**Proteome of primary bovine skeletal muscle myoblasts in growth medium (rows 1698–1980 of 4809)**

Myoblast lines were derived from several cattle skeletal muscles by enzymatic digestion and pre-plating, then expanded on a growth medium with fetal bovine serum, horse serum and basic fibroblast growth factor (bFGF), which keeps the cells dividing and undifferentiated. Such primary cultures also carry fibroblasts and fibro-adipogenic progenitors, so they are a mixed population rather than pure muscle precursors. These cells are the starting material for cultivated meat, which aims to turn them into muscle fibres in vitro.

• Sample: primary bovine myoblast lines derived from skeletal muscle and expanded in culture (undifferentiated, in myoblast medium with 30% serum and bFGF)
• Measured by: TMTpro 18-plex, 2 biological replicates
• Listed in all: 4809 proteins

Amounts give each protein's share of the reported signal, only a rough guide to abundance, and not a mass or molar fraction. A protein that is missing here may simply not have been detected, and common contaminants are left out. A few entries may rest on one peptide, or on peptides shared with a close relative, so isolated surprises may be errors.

| Rank | Gene | Accession | Protein | Amount (ppm) |
| --- | --- | --- | --- | --- |
| 1698 | PTPA | Q2KJ44 | Serine/threonine-protein phosphatase 2A activator | 75 |
| 1699 | CYP1B1 | F1MNG1 | 17-alpha-hydroxyprogesterone aldolase | 75 |
| 1700 | GSTP1 | P28801 | Glutathione S-transferase P | 75 |
| 1701 | CELF1 | A0A3Q1MNY3 | CUGBP Elav-like family member 1 | 75 |
| 1702 | F1MYC9 | F1MYC9 | Spectrin beta chain | 75 |
| 1703 | TOR1B | F1MBM5 | Torsin | 75 |
| 1704 | MRPS27 | F1N1S1 | 28S ribosomal protein S27, mitochondrial | 75 |
| 1705 | RBFOX2 | A6QPR6 | RNA binding protein fox-1 homolog 2 | 75 |
| 1706 | A0A3Q1LVD9 | A0A3Q1LVD9 | Centrosomal protein 170B | 75 |
| 1707 | F1MM36 | F1MM36 | Nuclear receptor coactivator 5 | 75 |
| 1708 | MRPL3 | Q3ZBX6 | Large ribosomal subunit protein uL3m | 75 |
| 1709 | LPCAT1 | F1MTK4 | Lysophosphatidylcholine acyltransferase 1 | 75 |
| 1710 | PSPH | Q2KHU0 | Phosphoserine phosphatase | 75 |
| 1711 | JUNB | Q0VBZ5 | Transcription factor JunB | 75 |
| 1712 | FAHD2B | Q2KIB0 | Oxaloacetate tautomerase FAHD2B, mitochondrial | 75 |
| 1713 | MRPS33 | P82926 | Small ribosomal subunit protein mS33 | 75 |
| 1714 | SCPEP1 | Q2NKZ9 | Carboxypeptidase | 75 |
| 1715 | VASN | A4IFA5 | VASN protein | 75 |
| 1716 | NFS1 | A5PKG4 | NFS1 protein | 75 |
| 1717 | COTL1 | Q2HJ57 | Coactosin-like protein | 74 |
| 1718 | USP39 | A6QQX8 | USP39 protein | 74 |
| 1719 | DNAJC9 | A0A3Q1NAY5 | DnaJ heat shock protein family (Hsp40) member C9 | 74 |
| 1720 | PIK3R1 | P23727 | Phosphatidylinositol 3-kinase regulatory subunit alpha | 74 |
| 1721 | LIN7C | Q0P5F3 | Protein lin-7 homolog C | 74 |
| 1722 | LETM1 | Q0VCA3 | Mitochondrial proton/calcium exchanger protein | 74 |
| 1723 | PARL | Q2KHV4 | Presenilin-associated rhomboid-like protein, mitochondrial | 74 |
| 1724 | A0A3Q1M7W5 | A0A3Q1M7W5 | NCK associated protein 1 | 74 |
| 1725 | BPNT1 | Q3ZCK3 | 3'(2'),5'-bisphosphate nucleotidase 1 | 74 |
| 1726 | TIMM21 | Q3SZV6 | Mitochondrial import inner membrane translocase subunit Tim21 | 74 |
| 1727 | F6RJ01 | F6RJ01 | Trans-golgi network protein 2 | 74 |
| 1728 | OXSR1 | F1MYV9 | Oxidative stress responsive kinase 1 | 74 |
| 1729 | CACNA2D1 | F1N7F9 | Calcium voltage-gated channel auxiliary subunit alpha2delta 1 | 74 |
| 1730 | IK | A4FUY8 | IK cytokine | 74 |
| 1731 | DNM2 | A6H7I5 | Dynamin-2 | 74 |
| 1732 | G3N097 | G3N097 | 4F5 domain-containing protein | 74 |
| 1733 | NOL6 | A5PJU0 | Nucleolar protein 6 | 74 |
| 1734 | SEL1L | F1MGJ5 | SEL1L adaptor subunit of ERAD E3 ubiquitin ligase | 74 |
| 1735 | MAPK3 | A0A3Q1MNN7 | Mitogen-activated protein kinase | 74 |
| 1736 | MARS1 | Q2T9L8 | Methionine--tRNA ligase, cytoplasmic | 74 |
| 1737 | EXOC5 | A0A3Q1N8M7 | Exocyst complex component 5 | 74 |
| 1738 | UBXN4 | Q3ZBU9 | UBX domain-containing protein 4 | 74 |
| 1739 | NECAP2 | Q5E9Q4 | Adaptin ear-binding coat-associated protein 2 | 73 |
| 1740 | MRPL12 | Q7YR75 | Large ribosomal subunit protein bL12m | 73 |
| 1741 | STX18 | A5PJR7 | STX18 protein | 73 |
| 1742 | API5 | E1BEI0 | Apoptosis inhibitor 5 | 73 |
| 1743 | EPHA2 | E1BJ31 | EPH receptor A2 | 73 |
| 1744 | RETSAT | E1BDK9 | Retinol saturase | 73 |
| 1745 | POLR1B | A6QLS0 | DNA-directed RNA polymerase subunit beta | 73 |
| 1746 | EIF5B | F1N6Y7 | Eukaryotic translation initiation factor 5B | 73 |
| 1747 | TRA2A | Q2KJ71 | Transformer 2 alpha homolog | 73 |
| 1748 | NIBAN1 | F1N2F1 | Niban apoptosis regulator 1 | 73 |
| 1749 | GTF2F2 | Q2T9L9 | General transcription factor IIF subunit 2 | 73 |
| 1750 | ITGA6 | E1BFQ6 | Integrin subunit alpha 6 | 73 |
| 1751 | COX6B1 | P00429 | Cytochrome c oxidase subunit 6B1 | 73 |
| 1752 | PIGT | F1N4W0 | Phosphatidylinositol glycan anchor biosynthesis class T | 73 |
| 1753 | GNPDA2 | Q17QL1 | Glucosamine-6-phosphate deaminase 2 | 73 |
| 1754 | LTV1 | Q0VC06 | Protein LTV1 homolog | 73 |
| 1755 | DRG2 | Q58D56 | Developmentally-regulated GTP-binding protein 2 | 73 |
| 1756 | NUFIP2 | F1MXK2 | Nuclear FMR1 interacting protein 2 | 73 |
| 1757 | PIGG | Q58D07 | GPI7 protein | 73 |
| 1758 | ABHD10 | Q5E9H9 | Palmitoyl-protein thioesterase ABHD10, mitochondrial | 73 |
| 1759 | RHOB | Q3ZBW5 | Rho-related GTP-binding protein RhoB | 73 |
| 1760 | PC | Q29RK2 | Pyruvate carboxylase, mitochondrial | 73 |
| 1761 | COL15A1 | A0A3Q1LXM2 | Collagen type XV alpha 1 chain | 73 |
| 1762 | SPATA20 | A0A3Q1M0X3 | Spermatogenesis-associated protein 20 | 73 |
| 1763 | WDR74 | Q58D06 | WD repeat-containing protein 74 | 72 |
| 1764 | MAP4 | A0A3Q1M9W4 | Microtubule-associated protein | 72 |
| 1765 | SLC33A1 | Q0VCP0 | Solute carrier family 33 (Acetyl-CoA transporter), member 1 | 72 |
| 1766 | UBE2N | Q0P5K3 | Ubiquitin-conjugating enzyme E2 N | 72 |
| 1767 | RFC4 | A0A3Q1M190 | Replication factor C subunit 4 | 72 |
| 1768 | P02081 | P02081 | Hemoglobin fetal subunit beta | 72 |
| 1769 | CLCN6 | E1BK15 | Chloride channel protein | 72 |
| 1770 | PDF | F1N5S7 | Peptide deformylase | 72 |
| 1771 | F1MER7 | F1MER7 | Heparan sulfate proteoglycan 2 | 72 |
| 1772 | EBNA1BP2 | F1MUZ0 | EBNA1 binding protein 2 | 72 |
| 1773 | MRPS26 | Q3SZ86 | Small ribosomal subunit protein mS26 | 72 |
| 1774 | A0A3Q1M3I6 | A0A3Q1M3I6 | Serine/threonine-protein phosphatase 2A 55 kDa regulatory subunit B | 72 |
| 1775 | A0A3Q1LLE7 | A0A3Q1LLE7 | Uncharacterized protein | 72 |
| 1776 | SARS2 | Q9N0F3 | Serine--tRNA ligase, mitochondrial | 72 |
| 1777 | BCHE | P32749 | Cholinesterase | 72 |
| 1778 | NSDHL | Q3ZBE9 | Sterol-4-alpha-carboxylate 3-dehydrogenase, decarboxylating | 72 |
| 1779 | RPS12 | Q76I81 | Small ribosomal subunit protein eS12 | 72 |
| 1780 | ABCC1 | Q8HXQ5 | Multidrug resistance-associated protein 1 | 72 |
| 1781 | PPHLN1 | A0A3Q1LYN8 | Periphilin 1 | 72 |
| 1782 | SUPT16H | E1BNP8 | SPT16 homolog, facilitates chromatin remodeling subunit | 72 |
| 1783 | RRAS | Q2TBH2 | RAS related | 72 |
| 1784 | NIP7 | E1BC14 | 60S ribosome subunit biogenesis protein NIP7 homolog | 71 |
| 1785 | WDHD1 | E1B7F5 | WD repeat and HMG-box DNA binding protein 1 | 71 |
| 1786 | RCC1 | A0A3Q1LX10 | Regulator of chromosome condensation 1 | 71 |
| 1787 | PGS1 | Q2KJ28 | CDP-diacylglycerol--glycerol-3-phosphate 3-phosphatidyltransferase, mitochondrial | 71 |
| 1788 | ARL6IP1 | A0JN37 | ADP-ribosylation factor-like 6 interacting protein 1 | 71 |
| 1789 | FNBP1L | A0A3Q1MAC0 | Formin binding protein 1 like | 71 |
| 1790 | RRP12 | A0A3Q1M070 | Ribosomal RNA processing 12 homolog | 71 |
| 1791 | CCDC59 | A5PJN1 | Thyroid transcription factor 1-associated protein 26 | 71 |
| 1792 | A0A3Q1LP94 | A0A3Q1LP94 | Sperm associated antigen 9 | 71 |
| 1793 | CASQ2 | Q3MHM1 | Calsequestrin | 71 |
| 1794 | MRPL51 | P0C2B6 | Large ribosomal subunit protein mL51 | 71 |
| 1795 | ATP5MK | Q3ZBI7 | ATP synthase F(0) complex subunit k, mitochondrial | 71 |
| 1796 | TMSB10 | P21752 | Thymosin beta-10 | 71 |
| 1797 | PPA2 | A0A3Q1LQV8 | Pyrophosphatase (inorganic) 2 | 71 |
| 1798 | NOL10 | A0A3Q1LL72 | Nucleolar protein 10 | 71 |
| 1799 | DCAKD | A0A452DI42 | Dephospho-CoA kinase domain-containing protein | 70 |
| 1800 | GCLC | A0A3Q1MN33 | Glutamate-cysteine ligase catalytic subunit | 70 |
| 1801 | PSMD9 | Q3SZ19 | 26S proteasome non-ATPase regulatory subunit 9 | 70 |
| 1802 | GNB4 | A5PKD6 | G protein subunit beta 4 | 70 |
| 1803 | CZIB | Q32P66 | CXXC motif containing zinc binding protein | 70 |
| 1804 | CNN2 | Q3SYU6 | Calponin-2 | 70 |
| 1805 | DNM3 | A0A3Q1M0E8 | Dynamin-3 | 70 |
| 1806 | TIMM17A | G3N1S8 | Mitochondrial import inner membrane translocase subunit TIM17 | 70 |
| 1807 | E1BC59 | E1BC59 | Protein phosphatase 1 regulatory subunit | 70 |
| 1808 | JPT1 | Q3T0T5 | Jupiter microtubule associated homolog 1 | 70 |
| 1809 | ELOC | Q2KII4 | Elongin-C | 70 |
| 1810 | NUP160 | F1MZR0 | Nucleoporin 160 | 70 |
| 1811 | AARSD1 | Q32LK1 | Alanyl-tRNA editing protein Aarsd1 | 70 |
| 1812 | TBRG4 | Q3SZK4 | FAST kinase domain-containing protein 4 | 70 |
| 1813 | CRTAP | E1BJ75 | Cartilage associated protein | 70 |
| 1814 | RRS1 | F1MPT7 | Ribosome biogenesis regulatory protein | 70 |
| 1815 | DYNC1I2 | Q0III3 | Cytoplasmic dynein 1 intermediate chain 2 | 70 |
| 1816 | CMTR1 | A2VE39 | Cap-specific mRNA (nucleoside-2'-O-)-methyltransferase 1 | 70 |
| 1817 | NSF | A0A3Q1LSE5 | N-ethylmaleimide sensitive factor, vesicle fusing ATPase | 70 |
| 1818 | BUD23 | Q58DP0 | 18S rRNA (guanine-N(7))-methyltransferase | 70 |
| 1819 | HSD17B7 | A4FUD2 | HSD17B7 protein | 70 |
| 1820 | RAB22A | F1MHP4 | RAB22A, member RAS oncogene family | 70 |
| 1821 | SQSTM1 | F1MIE2 | Sequestosome 1 | 70 |
| 1822 | SHOC2 | A6QLV3 | Leucine-rich repeat protein SHOC-2 | 70 |
| 1823 | AKR1A1 | Q3ZCJ2 | Aldo-keto reductase family 1 member A1 | 69 |
| 1824 | TMTC3 | E1BG63 | Transmembrane O-mannosyltransferase targeting cadherins 3 | 69 |
| 1825 | BLVRB | P52556 | Flavin reductase (NADPH) | 69 |
| 1826 | INCENP | A0A3Q1MAP0 | Inner centromere protein | 69 |
| 1827 | A0A3Q1MBJ7 | A0A3Q1MBJ7 | Programmed cell death 10 | 69 |
| 1828 | CYFIP1 | E1BN47 | Cytoplasmic FMR1-interacting protein | 69 |
| 1829 | PTPN12 | A0A3Q1M0B4 | Protein tyrosine phosphatase non-receptor type 12 | 69 |
| 1830 | RBM14 | Q5EA36 | RNA-binding protein 14 | 69 |
| 1831 | TRIM72 | E1BE77 | Tripartite motif containing 72 | 69 |
| 1832 | LAMTOR1 | Q3T0D8 | Ragulator complex protein LAMTOR1 | 69 |
| 1833 | AP3S1 | Q2YDH6 | AP-3 complex subunit sigma-1 | 69 |
| 1834 | CDC5L | Q2KJC1 | Cell division cycle 5-like protein | 69 |
| 1835 | SLK | G3X696 | STE20 like kinase | 69 |
| 1836 | WLS | A0A3Q1LTV1 | Wnt ligand secretion mediator | 69 |
| 1837 | S100A9 | P28783 | Protein S100-A9 | 69 |
| 1838 | NRBP1 | Q08DY5 | Nuclear receptor binding protein 1 | 69 |
| 1839 | A0A3Q1LTU5 | A0A3Q1LTU5 | WD_REPEATS_REGION domain-containing protein | 69 |
| 1840 | GLUL | P15103 | Glutamine synthetase | 69 |
| 1841 | SLC39A14 | A5D7L5 | Metal cation symporter ZIP14 | 69 |
| 1842 | IBTK | A0A3Q1MBG0 | Inhibitor of Bruton tyrosine kinase | 69 |
| 1843 | CNDP2 | Q3ZC84 | Cytosolic non-specific dipeptidase | 69 |
| 1844 | MPC2 | E1BD64 | Mitochondrial pyruvate carrier | 69 |
| 1845 | F2Z4F5 | F2Z4F5 | Dipeptidyl peptidase 3 | 69 |
| 1846 | SEC24B | A0A3Q1M9A1 | SEC24 homolog B, COPII coat complex component | 69 |
| 1847 | NTMT1 | Q2T9N3 | N-terminal Xaa-Pro-Lys N-methyltransferase 1 | 69 |
| 1848 | PTPRK | F1MME1 | Protein tyrosine phosphatase receptor type K | 69 |
| 1849 | A0A3Q1LP78 | A0A3Q1LP78 | RAB11 binding and LisH domain, coiled-coil and HEAT repeat containing | 69 |
| 1850 | MIA3 | Q0VC16 | Transport and Golgi organization protein 1 homolog | 68 |
| 1851 | BGN | P21809 | Biglycan | 68 |
| 1852 | DIAPH2 | A0A3Q1MRR8 | Protein diaphanous homolog 2 | 68 |
| 1853 | CNPY3 | Q0P5N1 | Protein canopy homolog 3 | 68 |
| 1854 | ALDH4A1 | A7YWE4 | Delta-1-pyrroline-5-carboxylate dehydrogenase, mitochondrial | 68 |
| 1855 | KPNA1 | A0A3Q1LXF0 | Importin subunit alpha | 68 |
| 1856 | POLR2C | Q3T0Q3 | DNA-directed RNA polymerase II subunit RPB3 | 68 |
| 1857 | UBA6 | F1ME38 | Ubiquitin like modifier activating enzyme 6 | 68 |
| 1858 | EIF3K | Q3T0V3 | Eukaryotic translation initiation factor 3 subunit K | 68 |
| 1859 | SGCD | E1BPR7 | Sarcoglycan delta | 68 |
| 1860 | TSG101 | A3KN51 | TSG101 protein | 68 |
| 1861 | CDK5RAP3 | F1MM23 | CDK5 regulatory subunit associated protein 3 | 68 |
| 1862 | STXBP2 | F1MHC2 | Syntaxin binding protein 2 | 68 |
| 1863 | BAZ1B | E1B6X6 | Bromodomain adjacent to zinc finger domain 1B | 68 |
| 1864 | SMARCC2 | A0A3Q1LVW2 | SWI/SNF related, matrix associated, actin dependent regulator of chromatin subfamily c member 2 | 68 |
| 1865 | PFKM | Q0IIG5 | ATP-dependent 6-phosphofructokinase, muscle type | 68 |
| 1866 | YY1 | A5D7T6 | YY1 protein | 68 |
| 1867 | SYVN1 | E1BAK9 | Synoviolin 1 | 68 |
| 1868 | MYH8 | A0A3Q1LVZ9 | Myosin heavy chain 8 | 68 |
| 1869 | CA5B | F1N5D1 | Carbonic anhydrase 5B | 68 |
| 1870 | KLHL41 | A4FV78 | KBTBD10 protein | 68 |
| 1871 | PPP2R5A | A2VDZ0 | Serine/threonine-protein phosphatase 2A 56 kDa regulatory subunit | 68 |
| 1872 | NCAPD2 | F1N3G4 | Condensin complex subunit 1 | 68 |
| 1873 | PPP3CA | P48452 | Protein phosphatase 3 catalytic subunit alpha | 68 |
| 1874 | AGO2 | Q6QME8 | Protein argonaute-2 | 68 |
| 1875 | ADAM9 | A0A3Q1M4H2 | ADAM metallopeptidase domain 9 | 67 |
| 1876 | GRWD1 | Q1JQD2 | Glutamate-rich WD repeat-containing protein 1 | 67 |
| 1877 | JUP | Q8SPJ1 | Junction plakoglobin | 67 |
| 1878 | NSFL1C | Q3SZC4 | NSFL1 cofactor p47 | 67 |
| 1879 | GMPPB | Q2YDJ9 | Mannose-1-phosphate guanylyltransferase catalytic subunit beta | 67 |
| 1880 | PPP1R12A | A0A3Q1MPV7 | Protein phosphatase 1 regulatory subunit | 67 |
| 1881 | GSK3B | A0A3Q1LMN7 | Protein kinase domain-containing protein | 67 |
| 1882 | ATG3 | Q0VCL3 | Ubiquitin-like-conjugating enzyme ATG3 | 67 |
| 1883 | VRK1 | Q32PI1 | Serine/threonine-protein kinase VRK1 | 67 |
| 1884 | WARS1 | P17248 | Tryptophan--tRNA ligase, cytoplasmic | 67 |
| 1885 | A0A3Q1MDB5 | A0A3Q1MDB5 | Membrane palmitoylated protein 6 | 67 |
| 1886 | POP4 | Q2KIB9 | Ribonuclease P protein subunit p29 | 67 |
| 1887 | DNTTIP2 | Q0P5H2 | Deoxynucleotidyltransferase terminal-interacting protein 2 | 67 |
| 1888 | MAPK7 | A5PKJ4 | Mitogen-activated protein kinase 7 | 67 |
| 1889 | FAF1 | A0A3Q1MGZ7 | Fas associated factor 1 | 67 |
| 1890 | A0A3Q1LUJ4 | A0A3Q1LUJ4 | Plexin domain containing 2 | 67 |
| 1891 | INTS2 | E1BJI9 | Integrator complex subunit 2 | 67 |
| 1892 | MAIP1 | A3KN05 | m-AAA protease-interacting protein 1, mitochondrial | 67 |
| 1893 | SNX2 | F1MZN7 | Sorting nexin-2 | 67 |
| 1894 | GTPBP10 | Q3MHG6 | GTP-binding protein 10 | 67 |
| 1895 | NMI | Q3ZCL3 | N-myc-interactor | 67 |
| 1896 | ECPAS | A0A3Q1LRQ5 | Ecm29 proteasome adaptor and scaffold | 67 |
| 1897 | CSNK2A2 | F1MJ55 | Casein kinase II subunit alpha' | 67 |
| 1898 | RNASEH1 | A0A3Q1M0N2 | Ribonuclease H1 | 67 |
| 1899 | TMED8 | E1BNI6 | Transmembrane p24 trafficking protein family member 8 | 67 |
| 1900 | CTSH | Q3T0I2 | Pro-cathepsin H | 67 |
| 1901 | UQCRB | P00129 | Cytochrome b-c1 complex subunit 7 | 67 |
| 1902 | IPO9 | G5E567 | Importin 9 | 66 |
| 1903 | CA2 | P00921 | Carbonic anhydrase 2 | 66 |
| 1904 | PPP1R7 | Q3T0W4 | Protein phosphatase 1 regulatory subunit 7 | 66 |
| 1905 | CSNK2A1 | P68399 | Casein kinase II subunit alpha | 66 |
| 1906 | CBX3 | A6H7C4 | CBX3 protein | 66 |
| 1907 | SH3BGR | F1MRQ7 | SH3 domain binding glutamate rich protein | 66 |
| 1908 | RANBP2 | A0A3Q1LLS4 | E3 SUMO-protein ligase RanBP2 | 66 |
| 1909 | MYO10 | P79114 | Unconventional myosin-X | 66 |
| 1910 | CPNE2 | F1MS45 | Copine 2 | 66 |
| 1911 | IARS2 | G3MWG4 | Isoleucyl-tRNA synthetase 2, mitochondrial | 66 |
| 1912 | UTP6 | A0A3Q1LQ64 | UTP6 small subunit processome component | 66 |
| 1913 | CAP2 | A0A3Q1MG38 | Adenylyl cyclase-associated protein | 66 |
| 1914 | CYBC1 | Q3SZM3 | Cytochrome b-245 chaperone 1 | 66 |
| 1915 | CLYBL | A6QL68 | CLYBL protein | 66 |
| 1916 | TBC1D15 | A0A3Q1MTW0 | TBC1 domain family member 15 | 66 |
| 1917 | A0A3Q1LI39 | A0A3Q1LI39 | DnaJ homolog subfamily B member 6 | 66 |
| 1918 | PPP1CC | A0A3Q1MLW0 | Serine/threonine-protein phosphatase | 65 |
| 1919 | DHCR24 | A0A3Q1M7E0 | 24-dehydrocholesterol reductase | 65 |
| 1920 | HDAC2 | Q0VC01 | Histone deacetylase 2 | 65 |
| 1921 | DNAJC7 | F1N7H0 | DnaJ heat shock protein family (Hsp40) member C7 | 65 |
| 1922 | GTPBP1 | Q58DC5 | GTP-binding protein 1 | 65 |
| 1923 | LONP2 | Q3SX23 | Lon protease homolog 2, peroxisomal | 65 |
| 1924 | A0A3Q1MMH2 | A0A3Q1MMH2 | Uncharacterized protein | 65 |
| 1925 | CAPNS1 | A0A3Q1M8H9 | Calpain small subunit 1 | 65 |
| 1926 | PPP1R18 | Q08DC3 | KIAA1949 | 65 |
| 1927 | USP7 | F1N556 | Ubiquitin specific peptidase 7 | 65 |
| 1928 | BYSL | Q5E9N0 | Bystin | 65 |
| 1929 | ESF1 | E1BKI4 | ESF1 nucleolar pre-rRNA processing protein homolog | 65 |
| 1930 | MSH2 | Q3MHE4 | DNA mismatch repair protein Msh2 | 65 |
| 1931 | UFL1 | A1A4I9 | E3 UFM1-protein ligase 1 | 65 |
| 1932 | NCOR1 | F1MGM4 | Nuclear receptor corepressor 1 | 65 |
| 1933 | CWC15 | Q2KJD3 | Spliceosome-associated protein CWC15 homolog | 65 |
| 1934 | TIA1 | Q0VBZ6 | TIA1 cytotoxic granule-associated RNA binding protein | 65 |
| 1935 | C25H7orf50 | A0A3Q1MJP5 | Chromosome 25 C7orf50 homolog | 65 |
| 1936 | ANP32E | Q0VCH0 | Acidic (Leucine-rich) nuclear phosphoprotein 32 family, member E | 65 |
| 1937 | A0A3Q1LJF1 | A0A3Q1LJF1 | Gamma-tubulin complex component | 65 |
| 1938 | LIPT1 | O46419 | Lipoyl amidotransferase LIPT1, mitochondrial | 64 |
| 1939 | PREP | A5D7C6 | PREP protein | 64 |
| 1940 | A0A3Q1MN84 | A0A3Q1MN84 | Ubiquitin-protein ligase E3A | 64 |
| 1941 | ERC1 | A0A3Q1LTK7 | ELKS/RAB6-interacting/CAST family member 1 | 64 |
| 1942 | ABI1 | A0A3Q1LQX9 | Abl interactor 1 | 64 |
| 1943 | HCCS | A5PJG7 | Holocytochrome c-type synthase | 64 |
| 1944 | STAMBP | Q17QR2 | STAM binding protein | 64 |
| 1945 | AGPS | A0A3Q1NBU3 | Alkylglycerone-phosphate synthase | 64 |
| 1946 | FCHO2 | A0A3Q1NNG9 | FCH domain only 2 | 64 |
| 1947 | HIP1 | F1MWF0 | Huntingtin interacting protein 1 | 64 |
| 1948 | TMEM177 | E1BDP4 | Transmembrane protein 177 | 64 |
| 1949 | YIPF4 | F1MHD7 | Protein YIPF | 64 |
| 1950 | TM9SF4 | A5D7E2 | Transmembrane 9 superfamily member 4 | 64 |
| 1951 | GEMIN5 | E1BJG3 | Gem nuclear organelle associated protein 5 | 64 |
| 1952 | UTRN | F1MRT9 | Utrophin | 64 |
| 1953 | ANKFY1 | A0A3Q1MD15 | Ankyrin repeat and FYVE domain containing 1 | 64 |
| 1954 | AP3D1 | Q865S1 | AP-3 complex subunit delta-1 | 64 |
| 1955 | MICAL1 | F1MH07 | [F-actin]-monooxygenase MICAL1 | 64 |
| 1956 | ROCK2 | Q28021 | Rho-associated protein kinase 2 | 64 |
| 1957 | UBLCP1 | Q2KJD7 | Ubiquitin-like domain-containing CTD phosphatase 1 | 64 |
| 1958 | A0A3Q1M731 | A0A3Q1M731 | Receptor protein-tyrosine kinase | 64 |
| 1959 | PSME2 | Q5E9G3 | Proteasome activator complex subunit 2 | 64 |
| 1960 | STK10 | E1BK52 | Serine/threonine-protein kinase 10 | 64 |
| 1961 | ZW10 | Q0P5L6 | ZW10, kinetochore associated, homolog (Drosophila) | 63 |
| 1962 | DLG1 | A0A3Q1MFJ1 | Discs large MAGUK scaffold protein 1 | 63 |
| 1963 | HAX1 | Q2KIE2 | HCLS1-associated protein X-1 | 63 |
| 1964 | A0A3Q1MQ59 | A0A3Q1MQ59 | Solute carrier family 3 member 2 | 63 |
| 1965 | TFE3 | Q05B92 | Transcription factor E3 | 63 |
| 1966 | IRF2BP2 | G3MXD0 | Interferon regulatory factor 2 binding protein 2 | 63 |
| 1967 | CPNE1 | Q08DB4 | Copine-1 | 63 |
| 1968 | BMP2K | A0A3Q1M6N5 | Protein kinase domain-containing protein | 63 |
| 1969 | GYG1 | A0A3Q1NLJ5 | Glycogenin 1 | 63 |
| 1970 | PCBP2 | Q3SYT9 | Poly(RC) binding protein 2 | 63 |
| 1971 | FARP1 | F1MFC6 | FERM, ARH/RhoGEF and pleckstrin domain protein 1 | 63 |
| 1972 | A0A3Q1M7N8 | A0A3Q1M7N8 | Small integral membrane protein 26 | 63 |
| 1973 | AMACR | F1MCN8 | Alpha-methylacyl-CoA racemase | 63 |
| 1974 | UMPS | P31754 | Uridine 5'-monophosphate synthase | 63 |
| 1975 | CERCAM | A7MB73 | Probable inactive glycosyltransferase 25 family member 3 | 63 |
| 1976 | MRPL47 | Q08DT6 | Large ribosomal subunit protein uL29m | 63 |
| 1977 | GTPBP8 | Q0P5E7 | GTP-binding protein 8 | 63 |
| 1978 | POLA2 | F1MXS4 | DNA polymerase alpha subunit B | 63 |
| 1979 | HNRNPUL1 | A4FUC2 | HNRNPUL1 protein | 63 |
| 1980 | ELAC2 | E1BDK7 | ElaC ribonuclease Z 2 | 63 |